**Negative-ion lipid species detected in the canine cancer cell line Angus**

Untreated cells of the canine tumour line Angus were grown in serum-containing medium, washed, and extracted with an MTBE-based method for untargeted LC-MS lipidomics in negative ion mode. The panel was profiled to relate lipid composition, especially polyunsaturated fatty acid content, to sensitivity to ferroptosis, an iron-dependent cell death driven by peroxidation of polyunsaturated phospholipids.

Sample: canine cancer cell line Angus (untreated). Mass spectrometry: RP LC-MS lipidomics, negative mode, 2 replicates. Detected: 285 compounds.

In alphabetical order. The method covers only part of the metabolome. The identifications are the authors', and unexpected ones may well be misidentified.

Arachidonic acid
CL 16:0_16:1_16:1_18:1 (tentative)
CL 16:0_16:1_16:1_22:6 (tentative)
CL 16:0_16:1_18:1_18:1
CL 16:0_18:1_18:1_18:1
CL 16:1_16:1_16:1_18:1 (tentative)
CL 16:1_16:1_18:1_18:1
CL 16:1_16:1_18:1_18:2
CL 16:1_16:1_18:1_18:4 (tentative)
CL 16:1_16:1_18:1_20:4 (tentative)
CL 16:1_16:1_18:1_22:4 (tentative)
CL 16:1_18:1_18:1_18:1
CL 16:1_18:1_18:1_18:2
CL 16:1_18:1_18:2_18:2
CL 16:1_18:1_18:2_20:4
CL 18:1_18:1_18:1_18:1
CL 18:1_18:1_18:1_18:2
CL 18:1_18:1_18:1_20:4 (tentative)
CL 18:1_18:1_18:2_18:2
CL 18:1_18:1_18:2_20:4 (tentative)
CL 18:1_18:2_18:2_18:2
CL 18:1_18:2_18:2_20:4
DHA
Eicosatrienoic acid
Eicosenoic acid
EPA
FA 16:1
FA 18:1
FA 18:2
FA 20:2
FA 22:4
LPC 16:0
LPC 16:1
LPC 18:0
LPC 18:1
LPE 16:0
LPE 16:1
LPE 18:0
LPE 18:1
LPE 20:2
LPE 20:4
LPE O-18:1
LPE P-16:0
LPE P-20:0
LPG 16:0
LPG 18:1
LPG 22:6
LPI 18:0
LPI 18:1
LPI 20:3
LPI 20:4
LPS 18:1
Palmitic acid
PC 14:0_15:0
PC 14:0_16:0
PC 14:0_16:1
PC 14:1_20:4
PC 15:0_16:0
PC 15:0_16:1
PC 15:1_16:1
PC 15:1_18:2
PC 16:0_16:0
PC 16:0_16:1
PC 16:0_17:1
PC 16:0_18:0
PC 16:0_18:1
PC 16:0_18:3
PC 16:0_20:0
PC 16:0_20:3
PC 16:0_20:4
PC 16:0_20:5
PC 16:0_22:1
PC 16:0_22:6
PC 16:0_24:0
PC 16:0_24:1
PC 16:0_26:0
PC 16:1_16:1
PC 16:1_17:1
PC 16:1_18:1
PC 16:1_18:2
PC 16:1_18:3
PC 16:1_20:4
PC 16:1_20:5
PC 16:1_22:6
PC 17:0_18:0
PC 17:1_18:1
PC 17:1_20:2
PC 17:1_20:4
PC 18:0_18:1
PC 18:0_18:3
PC 18:0_20:4
PC 18:0_20:5
PC 18:0_22:3
PC 18:0_22:4
PC 18:0_22:5
PC 18:0_22:6
PC 18:1_18:1
PC 18:1_18:2
PC 18:1_19:0
PC 18:1_19:1
PC 18:1_20:1
PC 18:1_20:2
PC 18:1_20:4
PC 18:1_20:5
PC 18:1_22:1
PC 18:1_22:2
PC 18:1_22:4
PC 18:1_22:5
PC 18:1_22:6
PC 18:1_24:0
PC 18:1_24:1
PC 18:1_24:2
PC 19:0_20:2
PC 20:1_20:3
PC 20:3_20:4
PC O-16:0/16:1
PC O-16:0/20:4
PC O-16:0/22:1
PC O-16:1/18:1
PC O-18:0/18:1
PC O-18:0/20:4
PC O-18:0/22:1
PC O-18:1/16:0
PC O-18:1/16:1
PC O-18:1/20:4
PC P-16:0/20:4
PC P-16:1/18:1
PC P-16:1/20:4
PC P-16:1/22:4
PC P-18:1/20:4
PE 14:0_16:0
PE 14:0_16:1
PE 14:0_20:4
PE 16:0/16:0
PE 16:0_16:1
PE 16:0_17:1
PE 16:0_18:0
PE 16:0_18:1
PE 16:0_18:3
PE 16:0_20:3
PE 16:0_20:4
PE 16:0_20:5
PE 16:0_22:6
PE 16:1_16:1
PE 16:1_17:1
PE 16:1_18:1
PE 16:1_18:2
PE 16:1_20:3
PE 16:1_20:5
PE 17:0_18:0
PE 17:0_20:3
PE 17:0_20:4
PE 17:1_18:1
PE 18:0_18:1
PE 18:0_18:2
PE 18:0_20:1
PE 18:0_20:2
PE 18:0_20:4
PE 18:0_20:5
PE 18:0_22:4
PE 18:0_22:5
PE 18:0_24:4
PE 18:1/18:1
PE 18:1_18:2
PE 18:1_19:0
PE 18:1_20:1
PE 18:1_20:2
PE 18:1_20:4
PE 18:1_20:5
PE 18:1_22:0
PE 18:1_22:1
PE 18:1_24:0
PE 18:1_24:1
PE 18:2_24:0
PE 18:2_24:1
PE 19:0_20:2
PE 20:0_20:4
PE O-16:0/18:1
PE O-16:0/20:2
PE O-16:1/16:0
PE O-16:1/16:1
PE O-16:1/18:1
PE O-18:0/16:0
PE O-18:0/20:2
PE O-18:0/22:2
PE O-18:1/16:0
PE O-18:1/18:1
PE O-18:1/20:0
PE O-18:1/20:1
PE O-18:1/20:2
PE O-18:1/22:1
PE O-18:1/22:2
PE O-20:1/16:0
PE O-22:1/20:4
PE P-16:0/17:1
PE P-16:0/18:3
PE P-16:0/20:4
PE P-16:0/20:5
PE P-16:0/22:4
PE P-16:1/20:4
PE P-18:0/17:0
PE P-18:0/17:1
PE P-18:0/19:1
PE P-18:0/20:4
PE P-18:0/20:5
PE P-18:0/22:5
PE P-18:1/16:1
PE P-18:1/18:1
PE P-18:1/18:2
PE P-18:1/20:2
PE P-18:1/20:4
PE P-18:1/20:5
PE P-18:1/22:2
PE P-18:1/22:4
PE P-18:1/22:6
PE P-20:0/20:4
PE P-20:1/22:1
PE P-20:1/22:2
PG 15:0_18:1
PG 16:0_22:6
PG 16:1_22:6
PG 17:0_18:1
PG 17:1_22:6
PG 18:1/18:1
PG 18:1_18:2
PG 18:1_22:5
PG 18:2_22:6
PG 20:3_22:6
PG 20:4_22:6
PG 20:5_22:6
PG 22:6_22:6
PI 14:1_18:0
PI 16:0_18:1
PI 16:0_20:4
PI 16:0_22:6
PI 16:0_24:4
PI 16:1_18:1
PI 16:1_20:4
PI 17:0_18:0
PI 17:0_20:4
PI 17:1_20:4
PI 18:0_18:1
PI 18:0_18:2
PI 18:0_20:4
PI 18:0_22:4
PI 18:0_22:6
PI 18:1_18:1
PI 18:1_20:2
PI 18:1_20:3
PI 18:1_20:4
PI 18:1_20:5
PI 18:1_22:5
PI 18:1_22:6
PI 18:3_22:0
PI O-18:1_20:4
PS 16:0_18:0
PS 16:0_20:3
PS 16:1_17:0
PS 16:1_18:1
PS 17:1_18:0
PS 18:0_18:1
PS 18:0_20:1
PS 18:0_20:2
PS 18:0_20:3
PS 18:1_18:1
PS 18:1_18:2
PS 18:1_18:4
PS 18:1_19:1
PS 18:1_20:4
PS 18:1_22:0
PS 18:1_22:1
PS 18:1_24:0
PS 18:1_24:1
PS 18:2_20:3
PS 19:1_20:4 (tentative)
PS 20:3_20:3
PS 20:3_20:4
PS 20:4_24:1
PS O-18:1_16:1
PS O-18:1_18:1
PS O-18:1_20:4
PS P-18:1_16:1
PS P-18:1_18:1
PS P-18:1_20:4
Stearic acid

The detected species cover cardiolipins, the mitochondrial inner-membrane lipid, along with the main glycerophospholipid classes (PC, PE, PI, PS, PG), their lyso forms, and free fatty acids including arachidonic acid, EPA and DHA. Many PE and PC species are ether-linked or plasmalogen forms (O- and P-). Neutral lipids such as triglycerides and cholesteryl esters, and sphingolipids such as sphingomyelin and ceramides, were measured in positive mode and are not part of this list.